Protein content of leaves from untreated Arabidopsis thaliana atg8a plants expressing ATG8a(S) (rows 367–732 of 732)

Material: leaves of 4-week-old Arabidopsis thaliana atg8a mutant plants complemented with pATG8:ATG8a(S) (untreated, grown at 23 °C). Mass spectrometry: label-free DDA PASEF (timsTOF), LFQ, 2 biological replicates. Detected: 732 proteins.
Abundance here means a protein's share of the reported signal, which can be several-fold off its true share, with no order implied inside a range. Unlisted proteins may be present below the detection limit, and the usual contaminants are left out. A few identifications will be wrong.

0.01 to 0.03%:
gene,protein
AAE3,Oxalate--CoA ligase
ABCG36,ABC transporter G family member 36
ACLB-1,ATP-citrate synthase beta chain protein 1
ACT7/ACT4/ACT12,Actin-7
ADH2,Alcohol dehydrogenase class-3
ALAAT1,"Alanine aminotransferase 1, mitochondrial"
ALATS,Alanine--tRNA ligase
AMY3,"Alpha-amylase 3, chloroplastic"
AN1_LOCUS22780,TOG domain-containing protein
ANN1,Annexin D1
APM1,Aminopeptidase M1
APX1,"L-ascorbate peroxidase 1, cytosolic"
APX3,L-ascorbate peroxidase 3
APXT,"L-ascorbate peroxidase T, chloroplastic"
ARGAH2,"Arginase 2, chloroplastic/mitochondrial"
ASP1,"Aspartate aminotransferase, mitochondrial"
ASP5,"Aspartate aminotransferase, chloroplastic"
At1g01800,AT1G01800 protein
AT1G04420,NAD(P)-linked oxidoreductase superfamily protein
At1g06690,"Uncharacterized oxidoreductase At1g06690, chloroplastic"
At1g08110,Lactoylglutathione lyase
At1g09640,Probable elongation factor 1-gamma 1
At1g23190,"Probable phosphoglucomutase, cytoplasmic 1"
At1g29670,GDSL esterase/lipase At1g29670
At1g29880,"Glycine--tRNA ligase, mitochondrial 1"
At1g32220,"Uncharacterized protein At1g32220, chloroplastic"
At1g67280,"Probable lactoylglutathione lyase, chloroplastic"
At2g19940,"Probable N-acetyl-gamma-glutamyl-phosphate reductase, chloroplastic"
At2g20420,"Succinate--CoA ligase [ADP-forming] subunit beta, mitochondrial"
At2g21960,Expressed protein
At2g23120,Uncharacterized protein At2g23120
At2g27680/F15K20.22,At2g27680
At2g30620,Histone H1.2
At3g13930,"Dihydrolipoyllysine-residue acetyltransferase component 2 of pyruvate dehydrogenase complex, mitochondrial"
At3g52300,"ATP synthase subunit d, mitochondrial"
At4g15545,Uncharacterized protein At4g15545
At4g24830,"Argininosuccinate synthase, chloroplastic"
At4g38220,N-acyl-aliphatic-L-amino acid amidohydrolase
At5g13850,Nascent polypeptide-associated complex subunit alpha-like protein 3
At5g14260,Rubisco methyltransferase family protein
At5g35170,"Adenylate kinase 5, chloroplastic"
At5g48790,LOW PSII ACCUMULATION protein (DUF1995)
At5g52840,"Probable NADH dehydrogenase [ubiquinone] 1 alpha subcomplex subunit 5, mitochondrial"
AT9943_LOCUS14252,(thale cress) hypothetical protein
AT9943_LOCUS15186,(thale cress) hypothetical protein
AT9943_LOCUS15448,(thale cress) hypothetical protein
AT9943_LOCUS19996,(thale cress) hypothetical protein
AT9943_LOCUS7,Pyruvate dehydrogenase E1 component subunit alpha
AXS2,UDP-D-apiose/UDP-D-xylose synthase 2
AXX17_At1g14930,(thale cress) hypothetical protein
AXX17_At2g17060,FHA domain-containing protein
AXX17_At3g54180,Rhodanese domain-containing protein
BCA4,Beta carbonic anhydrase 4
BCCP1,"Biotin carboxyl carrier protein of acetyl-CoA carboxylase 1, chloroplastic"
BIP2/BIP1,Heat shock 70 kDa protein BIP2
BOU,Mitochondrial carnitine/acylcarnitine carrier-like protein
BTR1,Protein BTR1
CAD9,Probable cinnamyl alcohol dehydrogenase 9
CAT3,Catalase-3
CBBY,CBBY-like protein
CBSX2,"CBS domain-containing protein CBSX2, chloroplastic"
CBSX3,"CBS domain-containing protein CBSX3, mitochondrial"
CCT1,T-complex protein 1 subunit alpha
CCT8,T-complex protein 1 subunit theta
CDC48A/CDC48E,Cell division control protein 48 homolog A
CHC1,Clathrin heavy chain 1
CHLD,"Magnesium-chelatase subunit ChlD, chloroplastic"
CLB,Calcium-dependent lipid-binding protein
CLPP6,"ATP-dependent Clp protease proteolytic subunit 6, chloroplastic"
CPN10,"10 kDa chaperonin, mitochondrial"
CYN,Cyanate hydratase
CYP18-3,Peptidyl-prolyl cis-trans isomerase CYP18-3
CYP37,"Peptidyl-prolyl cis-trans isomerase CYP37, chloroplastic"
CYS1,Cysteine proteinase inhibitor 1
CYS4,Cysteine proteinase inhibitor 4
CYTC-1,Cytochrome c-1
DEGP1,"Protease Do-like 1, chloroplastic"
DHS2,"Phospho-2-dehydro-3-deoxyheptonate aldolase 2, chloroplastic"
DIM,Delta(24)-sterol reductase
DPE2,4-alpha-glucanotransferase DPE2
EGY3,"Probable zinc metallopeptidase EGY3, chloroplastic"
EMB2360,"Glutathione reductase, chloroplastic"
EMB3003,"Dihydrolipoyllysine-residue acetyltransferase component 5 of pyruvate dehydrogenase complex, chloroplastic"
EMB3147,[acyl-carrier-protein] S-malonyltransferase
EMB86,"Alanine--tRNA ligase, chloroplastic/mitochondrial"
ENODL2,Early nodulin-like protein 2
ERD10,Dehydrin ERD10
F17O14.21,Putative elongation factor P (EF-P)
F25A4.12,F25A4.12 protein
F26K24.7,F26K24.7 protein
F4F15.340,AT3g52230/F4F15_340
FAP1,Fatty-acid-binding protein 1
FFC,"Signal recognition particle subunit SRP54, chloroplastic"
FLA7,Fasciclin-like arabinogalactan protein 7
FLU,"Protein FLUORESCENT IN BLUE LIGHT, chloroplastic"
FQR1/At4g27270,NAD(P)H dehydrogenase (quinone) FQR1
FTSZ2-1,"Cell division protein FtsZ homolog 2-1, chloroplastic"
FUM1,"Fumarate hydratase 1, mitochondrial"
GDI2,Guanosine nucleotide diphosphate dissociation inhibitor 2
GHS1,Ribosomal protein S21 family protein
GLN1-2/GLN1-3,Glutamine synthetase cytosolic isozyme 1-2
GRF6,14-3-3-like protein G-BOX factor 14 lambda
GSH1,"Glutamate--cysteine ligase, chloroplastic"
GSTF8,"Glutathione S-transferase F8, chloroplastic"
HCF173,"Protein HIGH CHLOROPHYLL FLUORESCENCE PHENOTYPE 173, chloroplastic"
HEME2,"Uroporphyrinogen decarboxylase 2, chloroplastic"
HSP70-15/HSP70-14,Heat shock 70 kDa protein 15
HSP70-3,Heat shock 70 kDa protein 3
HSP90-2/HSP90-4,Heat shock protein 90-2
HSP90-5,"Heat shock protein 90-5, chloroplastic"
HSP90-7,Endoplasmin homolog
HTR4/HTR2,Histone H3.3
KEA1,"K(+) efflux antiporter 1, chloroplastic"
LHCA5,"Photosystem I chlorophyll a/b-binding protein 5, chloroplastic"
LPD2,"Dihydrolipoyl dehydrogenase 2, chloroplastic"
MEE59,AT4g37300/C7A10_60
METK3,S-adenosylmethionine synthase 3
MFP1,MAR-binding filament-like protein 1
MNJ8.18,AT5g37360/MNJ8_150
MOD1,"Enoyl-[acyl-carrier-protein] reductase [NADH], chloroplastic"
MPPalpha1,"Probable mitochondrial-processing peptidase subunit alpha-1, mitochondrial"
MS2,5-methyltetrahydropteroyltriglutamate--homocysteine methyltransferase 2
MSR4,"Peptide methionine sulfoxide reductase A4, chloroplastic"
NAD9,NADH dehydrogenase [ubiquinone] iron-sulfur protein 3
NADP-ME2,NADP-dependent malic enzyme 2
NIA2,Nitrate reductase [NADH] 2
NMT2,Phosphoethanolamine N-methyltransferase 2
OHP2,"Light-harvesting complex-like protein OHP2, chloroplastic"
OMT1,Flavone 3'-O-methyltransferase 1
OOP,"Organellar oligopeptidase A, chloroplastic/mitochondrial"
OSCA3.1,Hyperosmolality-gated Ca2+ permeable channel 3.1
OVA6,"Proline--tRNA ligase, chloroplastic/mitochondrial"
PAC1,Proteasome subunit alpha type-4-A
PAE2/PAE1,Proteasome subunit alpha type-5-B
PAP1,"Probable plastid-lipid-associated protein 1, chloroplastic"
PAP26,Bifunctional purple acid phosphatase 26
PAP4,"Probable plastid-lipid-associated protein 4, chloroplastic"
PAP6,"Plastid-lipid-associated protein 6, chloroplastic"
PAP8,"Probable plastid-lipid-associated protein 8, chloroplastic"
PAP9,"Probable plastid-lipid-associated protein 9, chloroplastic"
PBA1,Proteasome subunit beta type-6
PBF1,Proteasome subunit beta type-1
PDIL1-1,Protein disulfide isomerase-like 1-1
PDIL2-1,Protein disulfide-isomerase like 2-1
PDX13,Pyridoxal 5'-phosphate synthase subunit PDX1.3
PGD3,"6-phosphogluconate dehydrogenase, decarboxylating 3, chloroplastic"
PGI1,"Glucose-6-phosphate isomerase 1, chloroplastic"
PGM2,"Probable 2,3-bisphosphoglycerate-independent phosphoglycerate mutase 2"
PHOT1,Phototropin-1
PHS2,"Alpha-glucan phosphorylase 2, cytosolic"
PIFI,"Protein POST-ILLUMINATION CHLOROPHYLL FLUORESCENCE INCREASE, chloroplastic"
PKP1,"Plastidial pyruvate kinase 1, chloroplastic"
PKP2/PKP3,Plastidial pyruvate kinase 2
PNSB1,"Photosynthetic NDH subunit of subcomplex B 1, chloroplastic"
PNSL1,"Photosynthetic NDH subunit of lumenal location 1, chloroplastic"
PRXIIF,"Peroxiredoxin-2F, mitochondrial"
PURA1,Transcription factor Pur-alpha 1
QCR7-1/QCR7-2,"Cytochrome b-c1 complex subunit 7-1, mitochondrial"
RABA2A/RABA1G/RABA1C/…,Ras-related protein RABA2a
RABE1C/RABE1E,Ras-related protein RABE1c
RPE,"Ribulose-5-phosphate-3-epimerase, chloroplastic"
RPL10,Large ribosomal subunit protein uL10c
RPL10A,Large ribosomal subunit protein uL16z
RPL15B/RPL15A,Large ribosomal subunit protein eL15y
RPL17A,Large ribosomal subunit protein uL22z
RPL21E/RPL21A,Large ribosomal subunit protein eL21x/eL21w
RPL24B/RPL24A,Large ribosomal subunit protein eL24y
RPL28A,Large ribosomal subunit protein eL28z
RPL28C,Large ribosomal subunit protein eL28y
RPL4D,Large ribosomal subunit protein uL4y
RPN1A/RPN1B,26S proteasome non-ATPase regulatory subunit 2 homolog A
RPP2B,Large ribosomal subunit protein P2y
RPS11A,Small ribosomal subunit protein uS17z
rps12-A,Small ribosomal subunit protein uS12cz/uS12cy
RPS13B,Small ribosomal subunit protein uS15y
RPS15AA,Small ribosomal subunit protein uS8z/uS8w
RPS17,Small ribosomal subunit protein uS17c
rps2,Small ribosomal subunit protein uS2c
RPS25E/RPS25D/RPS25A,Small ribosomal subunit protein eS25w
RPS3AA,Small ribosomal subunit protein eS1z
RPS5B/RPS5A,Small ribosomal subunit protein uS7y
RPS6B,Small ribosomal subunit protein eS6y
SBT1.4,Subtilisin-like protease SBT1.4
SECA1,"Protein translocase subunit SECA1, chloroplastic"
SFGH,S-formylglutathione hydrolase
SKU5,Monocopper oxidase-like protein SKU5
SOQ1,"Protein SUPPRESSOR OF QUENCHING 1, chloroplastic"
SS1,"Starch synthase 1, chloroplastic/amyloplastic"
SYT1,Synaptotagmin-1
THFS,Formate--tetrahydrofolate ligase
TIC110,"Protein TIC110, chloroplastic"
TIC55,"Protein TIC 55, chloroplastic"
TLL1,Triacylglycerol lipase-like 1
TOC159,"Translocase of chloroplast 159, chloroplastic"
TOC75-3,"Protein TOC75-3, chloroplastic"
TPP2,Tripeptidyl-peptidase 2
TPT,"Triose phosphate/phosphate translocator TPT, chloroplastic"
TUBB3/TUBB2,Tubulin beta-3 chain
TUBB7,Tubulin beta-7 chain
UCRY,"Cytochrome b-c1 complex subunit 10, mitochondrial"
VHA-a3,V-type proton ATPase subunit a3
VHA-D,V-type proton ATPase subunit D
VTE3,"2-methyl-6-phytyl-1,4-hydroquinone methyltransferase, chloroplastic"
XTH4,Xyloglucan endotransglucosylase/hydrolase protein 4
XYL1,Alpha-xylosidase 1
ZEP,"Zeaxanthin epoxidase, chloroplastic"

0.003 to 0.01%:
gene_name,name
ABCI7,"Protein ABCI7, chloroplastic"
accD,"Acetyl-coenzyme A carboxylase carboxyl transferase subunit beta, chloroplastic"
AED3,Aspartyl protease AED3
AHA11/AHA4,"ATPase 11, plasma membrane-type"
AIM1,Peroxisomal fatty acid beta-oxidation multifunctional protein AIM1
ALDH2B4,"Aldehyde dehydrogenase family 2 member B4, mitochondrial"
ALDH6B2,"Methylmalonate-semialdehyde dehydrogenase [acylating], mitochondrial"
AMC4,Metacaspase-4
AN1_LOCUS21520,Peptidase A1 domain-containing protein
ASP2,"Aspartate aminotransferase, cytoplasmic isozyme 1"
At1g17220,"Translation initiation factor IF-2, chloroplastic"
At1g48610,Putative DNA-binding protein At1g48610
At1g75280,Isoflavone reductase homolog P3
At2g02050,NADH dehydrogenase [ubiquinone] 1 beta subcomplex subunit 7
At2g04039,DUF2996 family protein
At2g21390,Coatomer subunit alpha-2
At2g25830,Probable transcriptional regulatory protein At2g25830
At2g34460,"Uncharacterized protein At2g34460, chloroplastic"
At3g02730,"Thioredoxin F1, chloroplastic"
AT3G11930,"Ethylene-responsive protein, putative"
At3g17930,DUF3007 domain-containing protein
At3g23700,"30S ribosomal protein S1, chloroplastic"
At3g58140,"Phenylalanine--tRNA ligase, chloroplastic/mitochondrial"
At4g10480,Nascent polypeptide-associated complex subunit alpha-like protein 4
At4g12980,Cytochrome b561 and DOMON domain-containing protein At4g12980
At4g34450,Coatomer subunit gamma
At5g08530,"NADH dehydrogenase [ubiquinone] flavoprotein 1, mitochondrial"
At5g47190,Large ribosomal subunit protein bL19cy
At5g55070,"Dihydrolipoyllysine-residue succinyltransferase component of 2-oxoglutarate dehydrogenase complex 1, mitochondrial"
AT9943_LOCUS8144,(thale cress) hypothetical protein
AXX17_At3g48390,(thale cress) hypothetical protein
BAM3,"Beta-amylase 3, chloroplastic"
BCAT3,"Branched-chain-amino-acid aminotransferase 3, chloroplastic"
C24_LOCUS16248,DNA recombination-mediator protein A
CARB,"Carbamoyl phosphate synthase arginine-specific large chain, chloroplastic"
CBR2,NADH-cytochrome b5 reductase-like protein
CCD1,"Carotenoid 9,10(9',10')-cleavage dioxygenase 1"
CCT7,T-complex protein 1 subunit eta
CLC2,Clathrin light chain 2
CLPB3,"Chaperone protein ClpB3, chloroplastic"
CLPP4,"ATP-dependent Clp protease proteolytic subunit 4, chloroplastic"
CLPP5,"ATP-dependent Clp protease proteolytic subunit 5, chloroplastic"
CLPR3,"ATP-dependent Clp protease proteolytic subunit-related protein 3, chloroplastic"
CLPR4,"ATP-dependent Clp protease proteolytic subunit-related protein 4, chloroplastic"
CLPT1,"ATP-dependent Clp protease ATP-binding subunit CLPT1, chloroplastic"
CML27,Probable calcium-binding protein CML27
CORI3,Cystine lyase CORI3
CXE12,Probable carboxylesterase 12
DEGP8,"Protease Do-like 8, chloroplastic"
DHAD,"Dihydroxy-acid dehydratase, chloroplastic"
DHAR1,"Glutathione S-transferase DHAR1, mitochondrial"
DSP4,"Phosphoglucan phosphatase DSP4, chloroplastic"
EIF(ISO)4G1,Eukaryotic translation initiation factor isoform 4G-1
EMB1027,"Arginine--tRNA ligase, chloroplastic/mitochondrial"
EMB1144,"Chorismate synthase, chloroplastic"
EMB1241,GrpE protein homolog
EMB3004,"Bifunctional 3-dehydroquinate dehydratase/shikimate dehydrogenase, chloroplastic"
F8J2_160,Pyruvate kinase
FBA3,"Fructose-bisphosphate aldolase 3, chloroplastic"
FKBP62,Peptidyl-prolyl cis-trans isomerase FKBP62
FKFBP,"6-phosphofructo-2-kinase/fructose-2,6-bisphosphatase"
FLAP1,"FLUCTUATING-LIGHT-ACCLIMATION protein 1, chloroplastic"
FTSH1,"ATP-dependent zinc metalloprotease FTSH 1, chloroplastic"
FTSZ1,"Cell division protein FtsZ homolog 1, chloroplastic"
FTSZ2-2,"Cell division protein FtsZ homolog 2-2, chloroplastic"
GAMMACA2,"Gamma carbonic anhydrase 2, mitochondrial"
GASA1,Gibberellin-regulated protein 1
GATA,"Glutamyl-tRNA(Gln) amidotransferase subunit A, chloroplastic/mitochondrial"
GATB,"Glutamyl-tRNA(Gln) amidotransferase subunit B, chloroplastic/mitochondrial"
GDPDL1,Glycerophosphodiester phosphodiesterase GDPDL1
GRF5,14-3-3-like protein GF14 upsilon
GSTU20,Glutathione S-transferase U20
GSTU5,Glutathione S-transferase U5
GWD1,"Alpha-glucan water dikinase 1, chloroplastic"
HBP5,SOUL heme-binding family protein
HCF101,"Fe-S cluster assembly factor HCF101, chloroplastic"
HCF164,"Thioredoxin-like protein HCF164, chloroplastic"
HPR2,Glyoxylate/hydroxypyruvate reductase A HPR2
HSP70-10,"Heat shock 70 kDa protein 10, mitochondrial"
HSP70-9,"Heat shock 70 kDa protein 9, mitochondrial"
IMPL1,"Phosphatase IMPL1, chloroplastic"
IPMS1/IPMS2,"2-isopropylmalate synthase 1, chloroplastic"
ISPG,"4-hydroxy-3-methylbut-2-en-1-yl diphosphate synthase (ferredoxin), chloroplastic"
ISPH,"4-hydroxy-3-methylbut-2-enyl diphosphate reductase, chloroplastic"
KAS1,"3-oxoacyl-[acyl-carrier-protein] synthase I, chloroplastic"
MAM1/MAM2,"Methylthioalkylmalate synthase 1, chloroplastic"
MDAR2,Monodehydroascorbate reductase 2
MEE13.8,P-loop containing nucleoside triphosphate hydrolases superfamily protein
MIF21.11,indole-3-glycerol-phosphate synthase
MPO12.160,A-kinase anchor-like protein
MTG13.11,Low-density receptor-like protein
NAA15,N-terminal acetyltransferase A complex auxiliary subunit NAA15
NDPK3/NDK4,"Nucleoside diphosphate kinase III, chloroplastic/mitochondrial"
NLP3,"Omega-amidase, chloroplastic"
NQR,NADPH:quinone oxidoreductase
OST48,Dolichyl-diphosphooligosaccharide--protein glycosyltransferase 48 kDa subunit
OVA2,"Isoleucine--tRNA ligase, chloroplastic/mitochondrial"
PAF2/PAF1,Proteasome subunit alpha type-1-B
PAG1,Proteasome subunit alpha type-3
PDF1B,"Peptide deformylase 1B, chloroplastic/mitochondrial"
PED1,"3-ketoacyl-CoA thiolase 2, peroxisomal"
PFK1,ATP-dependent 6-phosphofructokinase 1
PGD2,"6-phosphogluconate dehydrogenase, decarboxylating 2"
PHB2,"Prohibitin-2, mitochondrial"
PHS1,Alpha-glucan phosphorylase 1
PPD1,"PsbP domain-containing protein 1, chloroplastic"
RABB1C,Ras-related protein RABB1c
RAD23C,Ubiquitin receptor RAD23c
RCCR,"Red chlorophyll catabolite reductase, chloroplastic"
RD21A,Cysteine proteinase RD21A
RD29A,Low-temperature-induced 78 kDa protein
REC2,Protein REDUCED CHLOROPLAST COVERAGE 2
RGGB,RGG repeats nuclear RNA binding protein B
RH37/RH11/RH52,DEAD-box ATP-dependent RNA helicase 37
RHM3/RHM2/RHM1,"Trifunctional UDP-glucose 4,6-dehydratase/UDP-4-keto-6-deoxy-D-glucose 3,5-epimerase/UDP-4-keto-L-rhamnose-reductase RHM3"
RPL18,Large ribosomal subunit protein uL18c
RPL6B/RPL6C,Large ribosomal subunit protein eL6y
RPN11,26S proteasome non-ATPase regulatory subunit 14 homolog
RPN2,Dolichyl-diphosphooligosaccharide--protein glycosyltransferase subunit 2
RPT3,26S proteasome regulatory subunit 6B homolog
SBP2,Selenium-binding protein 2
SBT1.7,Subtilisin-like protease SBT1.7
SDH1-1,"Succinate dehydrogenase [ubiquinone] flavoprotein subunit 1, mitochondrial"
SDR1,(+)-neomenthol dehydrogenase
SKS4,At4g22010
sks5,AT1G76160 protein
STR1,"Thiosulfate/3-mercaptopyruvate sulfurtransferase 1, mitochondrial"
SYP71,Syntaxin-71
TIC22,"Protein TIC 22, chloroplastic"
TIC40,"Protein TIC 40, chloroplastic"
TIF3I1,Eukaryotic translation initiation factor 3 subunit I
TL20.3,"Thylakoid lumenal protein TL20.3, chloroplastic"
TOC33,"Translocase of chloroplast 33, chloroplastic"
TOM9-2,Mitochondrial import receptor subunit TOM9-2
TSN2/TSN1,Ribonuclease TUDOR 2
UBA1,Ubiquitin-activating enzyme E1 1
UGP1,UTP--glucose-1-phosphate uridylyltransferase 1
UMK3,UMP-CMP kinase 3
VDAC2,Mitochondrial outer membrane protein porin 2
VDE1,"Violaxanthin de-epoxidase, chloroplastic"
VHA-B2,V-type proton ATPase subunit B2
VLN2,Villin-2
WIN1,"Acetylornithine aminotransferase, chloroplastic/mitochondrial"
YCF37,Synechocystis YCF37

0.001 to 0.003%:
gene,protein_name
AOC2/AOC1,"Allene oxide cyclase 2, chloroplastic"
At3g57050,"Cystathionine beta-lyase, chloroplastic"
At5g05010,Coatomer subunit delta
CBSCBSPB4/CBSCBSPB5,CBS domain-containing protein CBSCBSPB4
CIP1,COP1-interactive protein 1
DEGP2,"Protease Do-like 2, chloroplastic"
FKBP17-2,"Peptidyl-prolyl cis-trans isomerase FKBP17-2, chloroplastic"
KPNB1,Importin subunit beta-1
OXP1,5-oxoprolinase 1
PAB8,Polyadenylate-binding protein 8
PAT,Bifunctional aspartate aminotransferase and glutamate/aspartate-prephenate aminotransferase
PFP-ALPHA1/PFP-ALPHA2,Pyrophosphate--fructose 6-phosphate 1-phosphotransferase subunit alpha 1
PIP2-2,Aquaporin PIP2-2
ROQH,At4g31530
RPN3B/RPN3A,26S proteasome non-ATPase regulatory subunit 3 homolog B
TAT,Tyrosine aminotransferase